Title: CALM2 Calmodulin-2, Homo sapiens

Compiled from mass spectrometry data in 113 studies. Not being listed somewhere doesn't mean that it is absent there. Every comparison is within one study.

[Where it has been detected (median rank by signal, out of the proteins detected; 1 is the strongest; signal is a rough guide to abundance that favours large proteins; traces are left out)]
  colon goblet cells — rank 16 of 6800 (1 study)
  transplanted colon organoids — rank 18 of 4700 (1 study)
  colon organoids — rank 34 of 7500 (1 study)
  Huh7 cells (Homo sapiens with Dengue virus) — rank 21 of 1800 (1 study)
  BT-20 cells — rank 40 of 6000 (2 studies, 25 to 55)
  cortical neurons — rank 26 of 2200 (1 study)
  dental pulp stem cells — rank 46 of 4400 (1 study)
  mature monocyte-derived dendritic cells — rank 43 of 3800 (1 study)
  Huh7 cells (Homo sapiens with Zika virus) — rank 31 of 1800 (1 study)
  placenta — rank 37 of 2500 (1 study)
  kidney tubular epithelial cells — rank 71 of 9200 (1 study)
  pancreatic tumor epithelium — rank 42 of 3200 (1 study)
  monocyte-derived mature dendritic cells — rank 47 of 3900 (1 study)
  aortic smooth muscle cells — rank 55 of 5300 (1 study)
  parietal cortex — rank 47 of 3700 (1 study)
  mature monocyte-derived dendritic cells (Homo sapiens with human herpesvirus 1) — rank 48 of 3800 (1 study)
  occipital cortex — rank 51 of 3800 (1 study)
  mature monocyte-derived dendritic cells (Homo sapiens with human herpesvirus 2) — rank 54 of 3800 (1 study)
  monocyte-derived mature dendritic cells (Homo sapiens with Human alphaherpesvirus 1) — rank 56 of 3900 (1 study)
  temporal lobe — rank 57 of 3800 (1 study)
  SEM cells — rank 84 of 8100 (1 study)
  monocyte-derived mature dendritic cells (Homo sapiens with Human alphaherpesvirus 2) — rank 58 of 3900 (1 study)
  endometrium — rank 62 of 4000 (1 study)
  aortic endothelial cells — rank 60 of 3700 (1 study)
  medulloblastoma — rank 85 of 7200 (1 study)
  craniopharyngioma — rank 75 of 5300 (1 study)
  ARPE-19 cells — rank 100 of 8300 (1 study)
  appendix — rank 52 of 2000 (1 study)
  coronary artery smooth muscle cells — rank 70 of 3600 (2 studies, 69 to 72)
  Caki-1 cells — rank 59 of 2200 (1 study)
  SGBS preadipocytes — rank 67 of 2600 (1 study)
  HSMM-C3 cells — rank 88 of 4100 (1 study)
  THP-1 cells (Homo sapiens with Mycobacterium marinum) — rank 78 of 3100 (1 study)
  pancreatic islets — rank 100 of 4700 (1 study)
  HCC1937 cells — rank 98 of 4100 (1 study)
  infrarenal aorta — rank 76 of 2300 (1 study)
  SeAx cells — rank 94 of 3500 (1 study)
  thyroid — rank 83 of 2200 (1 study)
  anus — rank 91 of 2600 (1 study)
  seminal vesicle — rank 84 of 1800 (1 study)
  neutrophils — rank 110 of 2800 (3 studies, 53 to 460)
  Hs 578T cells — rank 160 of 5800 (1 study)
  medulla oblongata — rank 110 of 2900 (1 study)
  pancreatic tumor stroma — rank 92 of 1900 (1 study)
  HepaRG cells — rank 100 of 2200 (1 study)
  OCI-AML3 cells — rank 150 of 4300 (1 study)
  hepatocyte-like cells — rank 130 of 3300 (1 study)
  white matter — rank 82 of 1300 (2 studies, 66 to 98)
  OCI-AML2 cells — rank 160 of 4400 (1 study)
  Huh7 cells (Homo sapiens with Poliovirus) — rank 100 of 1800 (1 study)
  tonsil — rank 150 of 3600 (2 studies, 140 to 160)
  RH36 cells — rank 160 of 4300 (1 study)
  neural progenitor cells — rank 100 of 1800 (2 studies, 37 to 170)
  leukocytes — rank 74 of 880 (1 study)
  glioblastoma stem cells — rank 150 of 3400 (1 study)
  foreskin fibroblasts — rank 140 of 3000 (1 study)
  MDA-MB-415 cells — rank 170 of 4000 (1 study)
  low-density neutrophils — rank 160 of 3200 (1 study)
  bone marrow plasma cells — rank 210 of 5900 (1 study)
  proximal tubular epithelial cells — rank 220 of 6400 (1 study)
  skin-derived mast cells — rank 210 of 4100 (1 study)
  glioma stem cells — rank 200 of 3600 (1 study)
  ACH-3P cells — rank 170 of 2600 (1 study)
  hepatocytes — rank 200 of 3500 (3 studies, 96 to 370)
  nasal secretions — rank 130 of 1400 (1 study)
  hepatic progenitor cells — rank 210 of 3400 (1 study)
  prefrontal cortex — rank 280 of 5100 (2 studies, 110 to 440)
  ovary — rank 180 of 2300 (1 study)
  2102Ep cells — rank 220 of 3200 (1 study)
  SiHa cells — rank 150 of 1400 (1 study)
  SK-N-BE(2) cells — rank 370 of 7600 (1 study)
  mural thrombus — rank 180 of 1700 (1 study)
  MV4-11 cells — rank 330 of 5600 (2 studies, 130 to 520)
  OMM2.3 cells — rank 270 of 3300 (1 study)
  Kasumi-1 cells — rank 340 of 4500 (1 study)
  786-O cells — rank 210 of 1600 (1 study)
  embryonic stem cells — rank 370 of 5100 (2 studies, 57 to 680)
  OKF6/TERT1 cells — rank 340 of 4100 (1 study)
  type 2 skeletal muscle fibers — rank 240 of 1900 (1 study)
  endothelial cells — rank 180 of 1000 (1 study)
  KCNR cells — rank 520 of 8700 (1 study)
  RD cells — rank 400 of 5100 (1 study)
  spleen — rank 320 of 3200 (1 study)
  pancreatic ductal adenocarcinoma cells — rank 250 of 1400 (1 study)
  brainstem organoids — rank 360 of 3000 (1 study)
  adrenal gland — rank 500 of 5600 (2 studies, 160 to 840)
  uterine fluid — rank 330 of 2400 (1 study)
  type 1 skeletal muscle fibers — rank 300 of 1900 (1 study)
  T2 cells — rank 480 of 4700 (1 study)
  ChiPS4 cells — rank 430 of 3900 (1 study)
  MAST109 cells — rank 660 of 8700 (1 study)
  A549 cells (Homo sapiens with Influenza B virus) — rank 520 of 5300 (1 study)
  hair shaft — rank 150 of 440 (2 studies, 140 to 160)
  H4 neuroglioma cells — rank 440 of 3500 (1 study)
  kidney perfusate — rank 140 of 310 (1 study)
  SaOS-2 cells — rank 660 of 7000 (1 study)
  Mast97 cells — rank 770 of 8700 (1 study)
  C-33 A cells — rank 320 of 1400 (1 study)
  cervical squamous cell carcinoma cells — rank 710 of 6300 (1 study)
  skin organoid epidermis — rank 870 of 7100 (1 study)
  SNU-423 cells — rank 880 of 6600 (1 study)
  blood — rank 330 of 710 (1 study)
  Hep3B2.1-7 cells — rank 1000 of 6600 (1 study)
  uterosacral ligament — rank 380 of 870 (1 study)
  hTERT-BJ-5ta fibroblasts — rank 710 of 2300 (1 study)
  liver microtissues — rank 560 of 1300 (1 study)
  olfactory neuroepithelial cells — rank 850 of 2900 (1 study)
  GSC456 glioblastoma stem cells — rank 1600 of 7000 (1 study)
  naive pluripotent stem cells — rank 1300 of 4300 (1 study)
  BxPC-3 cells — rank 1200 of 3400 (2 studies, 1000 to 1500)
  RPMI 8226 cells — rank 850 of 1600 (1 study)
  HBEC3-KT cells — rank 1800 of 4600 (1 study)
  osteoblasts — rank 2900 of 7100 (1 study)
  LM2 cells — rank 3300 of 7100 (1 study)
  bone marrow mesenchymal stem cells — rank 4700 of 7100 (1 study)
  osteosarcoma cells — rank 4900 of 7100 (1 study)

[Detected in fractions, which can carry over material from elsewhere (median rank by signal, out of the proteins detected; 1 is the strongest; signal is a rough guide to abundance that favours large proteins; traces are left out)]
  ARPE-19 cells, early endosomes — rank 7 of 2600 (1 study)
  MDA-MB-231 cells, cytosol — rank 19 of 4200 (1 study)
  HCT116 cells, membranes — rank 25 of 3800 (1 study)
  fetal cortex cerebroids, cellular CHAPS-soluble fraction — rank 31 of 2700 (1 study)
  ARPE-19 cells, extracellular vesicles — rank 30 of 1700 (1 study)
  ARPE-19 cells, late endosomes — rank 56 of 2400 (1 study)
  HCT116 cells, culture medium — rank 82 of 2500 (1 study)
  caudate nucleus, extracellular vesicles — rank 49 of 840 (1 study)
  MDA-MB-231 cells, nucleus — rank 120 of 4600 (1 study)
  prefrontal cortex, extracellular vesicles — rank 58 of 820 (1 study)
  HUVEC, extracellular vesicles (Homo sapiens with Zika virus) — rank 67 of 660 (1 study)
  bone marrow mesenchymal stromal cells, culture medium — rank 45 of 290 (1 study)
  hippocampus, extracellular vesicles — rank 87 of 870 (1 study)
  MDA-MB-231 cells, membranes — rank 200 of 4300 (1 study)
  HEK293T cells, mitochondria — rank 180 of 2800 (1 study)
  SK-MEL-147 cells, extracellular vesicles — rank 83 of 500 (1 study)
  NCCIT cells, membranes — rank 240 of 3400 (1 study)
  liver, low-speed pellet — rank 250 of 3600 (1 study)
  HEK293T cells, extracellular vesicles — rank 200 of 2100 (2 studies, 180 to 210)
  PC-3 cells, extracellular vesicles — rank 140 of 1000 (1 study)
  liver, microsomes — rank 290 of 3800 (1 study)
  fibroblasts, culture medium — rank 220 of 1700 (1 study)
  glomerulus, extracellular matrix-enriched fraction — rank 190 of 1100 (1 study)
  frontal cortex, extracellular matrix — rank 180 of 900 (1 study)
  fetal cortex cerebroids, soluble ECM fraction — rank 360 of 2800 (1 study)
  HEK293 cells, chromatin — rank 500 of 4500 (1 study)
  glomerulus, cellular fraction — rank 360 of 2300 (1 study)
  subventricular zone, extracellular matrix — rank 200 of 700 (1 study)
  HCT116 cells, mitochondria — rank 420 of 2700 (1 study)
  16HBE14o- cells, extracellular vesicles — rank 240 of 830 (1 study)
  cingulate gyrus, sarkosyl-insoluble fraction — rank 310 of 1100 (1 study)
  kidney tubulointerstitium, cellular fraction — rank 420 of 2000 (1 study)
  fibroblasts, mitochondria-enriched membranes — rank 660 of 3100 (1 study)

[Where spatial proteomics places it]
  plasma membrane (UniProt gives cytoplasm and cytoskeleton) — A549 cells

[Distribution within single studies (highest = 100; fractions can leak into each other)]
  haematopoietic and lymphoid cancer cell lines 100, large intestine cancer cell lines 60, prostate cancer cell lines 54, esophagus cancer cell lines 51, down to thyroid cancer cells 16
  cortical neurons 100, neural progenitor cells 69, induced pluripotent stem cells 40
  RPE1 cells 100, U2OS cells 83, HCT116 cells 49, HEK293T cells 28

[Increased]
  co-culture with neural progenitor cells vs spheroids alone [human MCF-7 breast cancer cells FACS-sorted from 3D spheroids]: 2.8x (n=4)
  neural progenitor cells vs pluripotent stem cells [neural progenitor cells differentiated from human induced pluripotent stem cells vs human induced pluripotent stem cells]: 1.7x (n=6)

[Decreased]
  YRDC knockdown vs control knockdown, both in high threonine medium [human GSC456 glioblastoma stem cells]: 1.6x (n=4)
  HNF4A SUMO consensus motif mutant (K365R, D367A) vs wild type, at day 9 [hepatic progenitor cells (day 9 of differentiation) derived from human embryonic stem cells]: 2x (n=4)
  RSL3 vs vehicle (DMSO) [human HT-1080 fibrosarcoma cells]: 1.4x (n=3)
  aneurysm tissue without thrombus vs control aorta [infrarenal abdominal aorta tissue from human adults]: 2x (n=5)
  day 9 of differentiation vs day 0 iPSCs [human Ff-I01 iPSCs differentiated into hepatocyte-like cells in 2D culture]: 1.6x (n=3)
  day 11 of differentiation vs day 0 iPSCs [human Ff-I01 iPSCs differentiated into hepatocyte-like cells in 2D culture]: 1.3x (n=3)
  day 13 of differentiation vs day 0 iPSCs [human Ff-I01 iPSCs differentiated into hepatocyte-like cells in 2D culture]: 1.7x (n=3)
  day 17 of differentiation vs day 0 iPSCs [human Ff-I01 iPSCs differentiated into hepatocyte-like cells in 2D culture]: 2x (n=2)
  day 21 of differentiation vs day 0 iPSCs [human Ff-I01 iPSCs differentiated into hepatocyte-like cells in 2D culture]: 1.4x (n=3)
  differentiation day 3 (72 h) vs proliferating myoblasts (day -1) [immortalized human KM155C25 skeletal muscle satellite cells]: 1.4x (n=3)
  differentiation day 4 (96 h) vs proliferating myoblasts (day -1) [immortalized human KM155C25 skeletal muscle satellite cells]: 1.7x (n=3)
  interferon gamma (M1 polarisation) vs M-CSF-only control [surface proteins of human monocyte-derived macrophages differentiated in culture from CD14+ blood monocytes]: 1.9x (n=2)
  interleukin-4 (M2a polarisation) vs M-CSF-only control [surface proteins of human monocyte-derived macrophages differentiated in culture from CD14+ blood monocytes]: 1.9x (n=2)

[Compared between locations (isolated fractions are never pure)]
  small extracellular vesicles vs cell lysate [human SW480 colorectal cancer cells]: 2.8x higher (n=3)
  large extracellular vesicles vs cell lysate [human SW480 colorectal cancer cells]: 3.5x higher (n=3)
  small membrane-bound remnants vs cell lysate [human SW480 colorectal cancer cells]: 3x higher (n=3)
  purified myelin vs white matter homogenate [Homo sapiens white matter]: 4.2x lower (n=2)